## Urine metabolites of third-trimester pregnant women in their first pregnancy who delivered at term

Urine was collected in the third trimester from pregnant women enrolled in a study of how trace metals and other environmental exposures relate to preterm birth and fetal growth restriction. This page covers women in their first pregnancy (nulliparous) who went on to deliver at term. Metabolites were measured by reversed-phase liquid chromatography–mass spectrometry in positive ion mode.

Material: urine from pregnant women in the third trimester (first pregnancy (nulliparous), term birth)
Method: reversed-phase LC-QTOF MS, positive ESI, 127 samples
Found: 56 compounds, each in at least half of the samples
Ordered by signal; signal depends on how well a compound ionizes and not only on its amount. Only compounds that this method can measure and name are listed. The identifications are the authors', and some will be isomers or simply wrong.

Hippuric acid — found in 124 of 127
Tryptophan — found in 126 of 127
Isobutyrylcarnitine (tentative) — found in 124 of 127
Isoleucine — found in 125 of 127
Pantothenic acid — found in 126 of 127
Uric acid — found in 117 of 127
N-Methylglutamic acid — found in 119 of 127
Decenoylcarnitine (tentative) — found in 126 of 127
Kynurenic acid — found in 123 of 127
Isovalerylcarnitine (tentative) — found in 117 of 127
Acetylcarnitine — found in 112 of 127
Theobromine — found in 116 of 127
Citric acid — found in 109 of 127
1-Methylxanthine — found in 116 of 127
Tyrosine — found in 100 of 127
Hypoxanthine — found in 96 of 127
4-Acetamidobutanoic acid — found in 123 of 127
Theophylline — found in 67 of 127
Kynurenine
CAR 3:0 (tentative) — found in 115 of 127
3-Aminoisobutyric acid — found in 122 of 127
Pyroglutamic acid — found in 114 of 127
Caffeine — found in 120 of 127
5'-Methylthioadenosine — found in 123 of 127
Xanthurenic acid — found in 117 of 127
1,7-Dimethyluric acid — found in 104 of 127
5-Hydroxyindoleacetic acid — found in 124 of 127
2,5-Dioxopiperazine — found in 114 of 127
1-Methyluric acid — found in 103 of 127
trans-Cyclohexane-1,2-diol — found in 116 of 127
cAMP
Deoxyguanosine — found in 98 of 127
CAR 8:1 (tentative) — found in 124 of 127
Oleic acid — found in 92 of 127
3-Methoxytyrosine — found in 116 of 127
Allopregnanolone — found in 95 of 127
Adipic acid — found in 125 of 127
gamma-Linolenic acid
4-Pyridoxic acid — found in 113 of 127
1,3-Dimethyluric acid — found in 101 of 127
N-Acetylphenylalanine — found in 123 of 127
Suberic acid — found in 126 of 127
N6,N6,N6-Trimethyllysine
MG 18:1 — found in 126 of 127
1,3,7-Trimethyluric acid — found in 96 of 127
4-Quinolinecarboxylic acid — found in 116 of 127
Lysine
Histidine — found in 123 of 127
Hexanoylcarnitine (tentative) — found in 124 of 127
3-Methylhistidine or 1-Methylhistidine — found in 119 of 127
CAR 12:1 (tentative) — found in 96 of 127
MG 14:0 — found in 126 of 127
1-Methylnicotinamide — found in 118 of 127
Stachyose — found in 117 of 127
Spermidine — found in 99 of 127
Glucose — found in 118 of 127

Hippuric acid leads the list; it is a glycine conjugate of benzoic acid, formed largely from gut-microbial breakdown of dietary polyphenols and from benzoate in food. Several rows reflect caffeine and cocoa intake (caffeine, theobromine, theophylline and their methylxanthine and methyluric acid breakdown products), and others come from the tryptophan–kynurenine pathway (kynurenine, kynurenic and xanthurenic acid) and short-chain acylcarnitines. Signal in positive electrospray depends strongly on how well each compound ionizes, and urine dilution varies between women, so ranks are only a rough guide.